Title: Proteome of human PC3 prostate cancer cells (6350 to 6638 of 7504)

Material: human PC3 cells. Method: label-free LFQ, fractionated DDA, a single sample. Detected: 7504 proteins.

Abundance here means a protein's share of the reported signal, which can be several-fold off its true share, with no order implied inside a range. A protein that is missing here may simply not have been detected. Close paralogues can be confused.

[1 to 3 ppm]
gene	protein name
ACTR6	Actin-related protein 6
ADAR	Double-stranded RNA-specific adenosine deaminase
AGA	N(4)-(beta-N-acetylglucosaminyl)-L-asparaginase
AGPAT1	1-acyl-sn-glycerol-3-phosphate acyltransferase alpha
ALKBH1	Nucleic acid dioxygenase ALKBH1
AMACR	Alpha-methylacyl-CoA racemase
AMZ2	Archaemetzincin-2
ANKRD16	Ankyrin repeat domain-containing protein 16
ANO6	Anoctamin-6
AP1G2	AP-1 complex subunit gamma-like 2
AP5B1	AP-5 complex subunit beta-1
APTX	Aprataxin
ARHGAP21	Rho GTPase-activating protein 21
ARHGAP42	Rho GTPase-activating protein 42
ARSB	Arylsulfatase B
ARSK	Arylsulfatase K
ASAP3	Arf-GAP with SH3 domain, ANK repeat and PH domain-containing protein 3
ATF2	Cyclic AMP-dependent transcription factor ATF-2
ATP8A1	Phospholipid-transporting ATPase IA
ATP9B	Probable phospholipid-transporting ATPase IIB
AZI2	5-azacytidine-induced protein 2
B2R959	cDNA, FLJ94229, highly similar to Homo sapiens heterogeneous nuclear ribonucleoprotein L (HNRPL),mRNA
B3KMG8	cDNA FLJ10953 fis, clone PLACE1000380, highly similar to Zinc finger CCCH domain-containing protein 13
BACE2	Beta-secretase 2
BAP1	Ubiquitin carboxyl-terminal hydrolase BAP1
BCL2L2	Bcl-2-like protein 2
BCL7C	B-cell CLL/lymphoma 7 protein family member C
BEND3	BEN domain-containing protein 3
BLTP2	Bridge-like lipid transfer protein family member 2
BMAL1	Basic helix-loop-helix ARNT-like protein 1
BRCA1	Breast cancer type 1 susceptibility protein
BRIP1	Fanconi anemia group J protein
C19orf25	UPF0449 protein C19orf25
C2CD2L	Phospholipid transfer protein C2CD2L
CABLES1	CDK5 and ABL1 enzyme substrate 1
CADPS2	Calcium-dependent secretion activator 2
CARMIL1	F-actin-uncapping protein LRRC16A
CCDC82	Coiled-coil domain-containing protein 82
CD274	Programmed cell death 1 ligand 1
CD99L2	CD99 antigen-like protein 2
CEND1	Cell cycle exit and neuronal differentiation protein 1
CENPQ	Centromere protein Q
CENPS	Centromere protein S
CHN1	N-chimaerin
CHPF	Chondroitin sulfate synthase 2
CHRM3	Muscarinic acetylcholine receptor M3
CHST12	Carbohydrate sulfotransferase 12
CINP	Cyclin-dependent kinase 2-interacting protein
CLN5	Bis(monoacylglycero)phosphate synthase CLN5
CNST	Consortin
CNTLN	Centlein
COBLL1	Cordon-bleu WH2 repeat protein like 1
COQ8B	Atypical kinase COQ8B, mitochondrial
CRADD	Death domain-containing protein CRADD
CRTC3	CREB-regulated transcription coactivator 3
CSNK1G2	Casein kinase I isoform gamma-2
CWC25	Pre-mRNA-splicing factor CWC25 homolog
CYFIP2	Cytoplasmic FMR1-interacting protein 2
DAB2IP	Disabled homolog 2-interacting protein
DCAF4	DDB1- and CUL4-associated factor 4
DENND5A	DENN domain-containing protein 5A
DFFB	DNA fragmentation factor subunit beta
DHX34	Probable ATP-dependent RNA helicase DHX34
DOCK2	Dedicator of cytokinesis protein 2
DTD2	D-aminoacyl-tRNA deacylase 2
DYNC2I1	Cytoplasmic dynein 2 intermediate chain 1
EAF1	ELL-associated factor 1
EDARADD	phosphopyruvate hydratase
EDEM2	ER degradation-enhancing alpha-mannosidase-like protein 2
ELF2	E74-like factor 2 (Ets domain transcription factor), isoform CRA_b
ELK1	ETS domain-containing protein Elk-1
ENPP4	Bis(5'-adenosyl)-triphosphatase ENPP4
EPHX4	Epoxide hydrolase 4
ERF	ETS domain-containing transcription factor ERF
ESCO2	N-acetyltransferase ESCO2
ESRRA	Steroid hormone receptor ERR1
EXPH5	Exophilin-5
EZH1	Histone-lysine N-methyltransferase EZH1
FBXL20	F-box/LRR-repeat protein 20
FCHSD2	F-BAR and double SH3 domains protein 2
FCSK	L-fucose kinase
FEM1B	Protein fem-1 homolog B
FGD6	FYVE, RhoGEF and PH domain-containing protein 6
FHIP1B	FHF complex subunit HOOK-interacting protein 1B
FIG4	Polyphosphoinositide phosphatase
FOXK2	Forkhead box protein K2
FRMD5	FERM domain-containing protein 5
FZD2	Frizzled-2
GALNT10	Polypeptide N-acetylgalactosaminyltransferase 10
GBX2	Homeobox protein GBX-2
GLCCI1	Glucocorticoid-induced transcript 1 protein
GPR108	Protein GPR108
GPRC5B	G-protein coupled receptor family C group 5 member B
GTF2IRD1	General transcription factor II-I repeat domain-containing protein 1
GUF1	Translation factor GUF1, mitochondrial
HEMK2	Methyltransferase HEMK2
HERPUD1	Homocysteine-responsive endoplasmic reticulum-resident ubiquitin-like domain member 1 protein
HIGD2A	HIG1 domain family member 2A, mitochondrial
HIRA	Protein HIRA
HYI	Putative hydroxypyruvate isomerase
IFT20	Intraflagellar transport protein 20 homolog
IFT52	Intraflagellar transport protein 52 homolog
INO80E	INO80 complex subunit E
INPP4B	Inositol polyphosphate 4-phosphatase type II
IRF7	Interferon regulatory factor 7
ITPKA	Inositol-trisphosphate 3-kinase A
JADE2	E3 ubiquitin-protein ligase Jade-2
JMY	Junction-mediating and -regulatory protein
KBTBD2	Kelch repeat and BTB domain-containing protein 2
KBTBD4	Kelch repeat and BTB domain-containing protein 4
KCNN4	Intermediate conductance calcium-activated potassium channel protein 4
KCTD10	BTB/POZ domain-containing adapter for CUL3-mediated RhoA degradation protein 3
KDM6A	Lysine-specific demethylase 6A
KIAA0930	Uncharacterized protein KIAA0930
KLC3	Kinesin light chain 3
KLHL20	Kelch-like protein 20
KMT2B	Histone-lysine N-methyltransferase 2B
KNL1	Outer kinetochore KNL1 complex subunit KNL1
KRT20	Keratin, type I cytoskeletal 20
LIFR	Leukemia inhibitory factor receptor
LIN54	Protein lin-54 homolog
LTBP3	Latent-transforming growth factor beta-binding protein 3
LYRM1	LYR motif-containing protein 1
LYRM2	LYR motif-containing protein 2
LZTS2	Leucine zipper putative tumor suppressor 2
MAFF	Transcription factor MafF
MAP3K21	Mitogen-activated protein kinase kinase kinase 21
MAPK13	Mitogen-activated protein kinase 13
MAPKBP1	Mitogen-activated protein kinase-binding protein 1
MARCHF6	E3 ubiquitin-protein ligase MARCHF6
MAU2	MAU2 chromatid cohesion factor homolog
MB	Myoglobin
MDFIC	MyoD family inhibitor domain-containing protein
MGAT4B	Alpha-1,3-mannosyl-glycoprotein 4-beta-N-acetylglucosaminyltransferase B
MINK1	Misshapen-like kinase 1
MKNK1	MAP kinase-interacting serine/threonine-protein kinase 1
MORC2	ATPase MORC2
MRM1	rRNA methyltransferase 1, mitochondrial
MT-CO3	Cytochrome c oxidase subunit 3
MTG2	Mitochondrial ribosome-associated GTPase 2
MTO1	5-taurinomethyluridine-[tRNA] synthase subunit MTO1, mitochondrial
MYPN	Myopalladin
NAA40	N-alpha-acetyltransferase 40
NAA80	N-alpha-acetyltransferase 80
NAAA	N-acylethanolamine-hydrolyzing acid amidase
NCAPH2	Condensin-2 complex subunit H2
NDUFAF5	Arginine-hydroxylase NDUFAF5, mitochondrial
NECTIN3	Nectin-3
NEDD9	Enhancer of filamentation 1
NEGR1	Neuronal growth regulator 1
NFATC1	Nuclear factor of activated T-cells, cytoplasmic 1
NFATC3	Nuclear factor of activated T-cells, cytoplasmic 3
NHLRC3	NHL repeat-containing protein 3
NHSL1	NHS-like protein 1
NKAPD1	Uncharacterized protein NKAPD1
NKIRAS2	NF-kappa-B inhibitor-interacting Ras-like protein 2
NOL12	Nucleolar protein 12
NTSR1	Neurotensin receptor type 1
NUDT12	NAD-capped RNA hydrolase NUDT12
NUDT14	Uridine diphosphate glucose pyrophosphatase NUDT14
OGFOD2	2-oxoglutarate and iron-dependent oxygenase domain-containing protein 2
OIP5	Protein Mis18-beta
ORC6	Origin recognition complex subunit 6
OSBPL5	Oxysterol-binding protein-related protein 5
PAG1	Phosphoprotein associated with glycosphingolipid-enriched microdomains 1
PAXIP1	PAX-interacting protein 1
PBX2	Pre-B-cell leukemia transcription factor 2
PCDHGA11	Protocadherin gamma-A11
PDK3	[Pyruvate dehydrogenase (acetyl-transferring)] kinase isozyme 3, mitochondrial
PDSS2	All trans-polyprenyl-diphosphate synthase PDSS2
PEX16	Peroxisomal membrane protein PEX16
PGPEP1	Pyroglutamyl-peptidase 1
PHACTR2	Phosphatase and actin regulator 2
PHLDA1	Pleckstrin homology-like domain family A member 1
PHLDB3	Pleckstrin homology-like domain family B member 3
PHLPP1	PH domain leucine-rich repeat-containing protein phosphatase 1
PIGN	GPI ethanolamine phosphate transferase 1
PIGW	Glucosaminyl-phosphatidylinositol-acyltransferase PIGW
PIMREG	Protein PIMREG
PINX1	PIN2/TERF1-interacting telomerase inhibitor 1
PIP4K2A	Phosphatidylinositol 5-phosphate 4-kinase type-2 alpha
PIP5K1C	Phosphatidylinositol 4-phosphate 5-kinase type-1 gamma
PKIG	cAMP-dependent protein kinase inhibitor gamma
PLA2G15	Lysosomal phospholipase A and acyltransferase
PLAUR	Urokinase plasminogen activator surface receptor
PLD1	Phospholipase D1
PLEKHM2	Pleckstrin homology domain-containing family M member 2
PLEKHN1	Pleckstrin homology domain-containing family N member 1
PLPP6	Polyisoprenoid diphosphate/phosphate phosphohydrolase PLPP6
PNISR	Arginine/serine-rich protein PNISR
PNPLA4	Patatin-like phospholipase domain-containing protein 4
POLD4	DNA polymerase delta subunit 4
POMGNT1	Protein O-linked-mannose beta-1,2-N-acetylglucosaminyltransferase 1
PPP1R37	Protein phosphatase 1 regulatory subunit 37
PRMT9	Protein arginine N-methyltransferase 9
PSMC3IP	Homologous-pairing protein 2 homolog
PTK2B	Protein-tyrosine kinase 2-beta
PTPRE	Receptor-type tyrosine-protein phosphatase epsilon
Q9NV73	cDNA FLJ10890 fis, clone NT2RP4002071
R3HDM2	R3H domain-containing protein 2
RABL2B/RABL2A	Rab-like protein 2B
RANGRF	Ran guanine nucleotide release factor
RASSF2	Ras association domain-containing protein 2
RBM23	Probable RNA-binding protein 23
RELL1	RELT-like protein 1
REPS2	RalBP1-associated Eps domain-containing protein 2
RIC8B	Chaperone Ric-8B
RLF	Zinc finger protein Rlf
RNASEH1	Ribonuclease H1
RNF121	E3 ubiquitin ligase RNF121
RNF139	E3 ubiquitin-protein ligase RNF139
RNF167	E3 ubiquitin-protein ligase RNF167
RPUSD4	Pseudouridylate synthase RPUSD4, mitochondrial
RWDD2B	RWD domain-containing protein 2B
SCAND1	SCAN domain-containing protein 1
SCD5	Stearoyl-CoA desaturase 5
SECTM1	Secreted and transmembrane protein 1
SEPHS2	Selenide, water dikinase 2
SETDB1	Histone-lysine N-methyltransferase SETDB1
SFT2D3	Vesicle transport protein SFT2C
SFXN5	Sideroflexin-5
SIDT1	SID1 transmembrane family member 1
SLC37A1	Glucose-6-phosphate exchanger SLC37A1
SLC67A1	Solute carrier family 67 member A1
SNX11	Sorting nexin-11
SNX18	Sorting nexin-18
SP2	Transcription factor Sp2
SPACIA2	Synoviocyte proliferation associated in collagen-induced arthritis 2
SPICE1	Spindle and centriole-associated protein 1
STX2	Syntaxin-2
SVIP	Small VCP/p97-interacting protein
SYTL4	Synaptotagmin-like protein 4
TADA1	Transcriptional adapter 1
TAPT1	Transmembrane anterior posterior transformation protein 1 homolog
TARBP1	tRNA (guanosine(18)-2'-O)-methyltransferase TARBP1
TBP/TBPL2	TATA-box-binding protein
TCF19	Transcription factor 19
TEPSIN	AP-4 complex accessory subunit Tepsin
TFPI2	Tissue factor pathway inhibitor 2
THAP11	THAP domain-containing protein 11
TIAM1	Rho guanine nucleotide exchange factor TIAM1
TICRR	Treslin
TK2	Thymidine kinase 2, mitochondrial
TLK1	Serine/threonine-protein kinase tousled-like 1
TMCC1	Transmembrane and coiled-coil domains protein 1
TMCO3	Transmembrane and coiled-coil domain-containing protein 3
TMCO4	Transmembrane and coiled-coil domain-containing protein 4
TMEM120B	Transmembrane protein 120B
TMEM134	Transmembrane protein 134
TMEM39A	Transmembrane protein 39A
TMEM50A	Transmembrane protein 50A
TNC	Tenascin
TNRC18	Trinucleotide repeat-containing gene 18 protein
TNRC6A	Trinucleotide repeat-containing gene 6A protein
TNS4	Tensin-4
TRAPPC14	Trafficking protein particle complex subunit 14
TRMT10A	tRNA methyltransferase 10 homolog A
TRNAU1AP	tRNA selenocysteine 1-associated protein 1
TSPYL2	Testis-specific Y-encoded-like protein 2
TSR3	18S rRNA aminocarboxypropyltransferase
TTC9	Tetratricopeptide repeat protein 9A
TUT4	Terminal uridylyltransferase 4
TYW1	S-adenosyl-L-methionine-dependent tRNA 4-demethylwyosine synthase TYW1
UBTD2	Ubiquitin domain-containing protein 2
UGGT2	UDP-glucose:glycoprotein glucosyltransferase 2
USP22	Ubiquitin carboxyl-terminal hydrolase 22
USP46	Ubiquitin carboxyl-terminal hydrolase 46
USP6NL	USP6 N-terminal-like protein
WASH6P	WAS protein family homolog 6
WBP4	WW domain-binding protein 4
WDFY2	WD repeat and FYVE domain-containing protein 2
WDSUB1	WD repeat, SAM and U-box domain-containing protein 1
WIPI1	WD repeat domain phosphoinositide-interacting protein 1
YAF2	YY1-associated factor 2
YJU2B	Probable splicing factor YJU2B
ZBTB9	Zinc finger and BTB domain-containing protein 9
ZC3H12A	Endoribonuclease ZC3H12A
ZER1	Protein zer-1 homolog
ZFAND3	AN1-type zinc finger protein 3
ZHX1	Zinc fingers and homeoboxes protein 1
ZMYND11	Zinc finger MYND domain-containing protein 11
ZNF142	Zinc finger protein 142
ZNF24	Zinc finger protein 24
ZNF250	Zinc finger protein 250
ZNF358	Zinc finger protein 358
ZNF532	Zinc finger protein 532
ZNF592	Zinc finger protein 592
ZNF629	Zinc finger protein 629
ZNF672	Zinc finger protein 672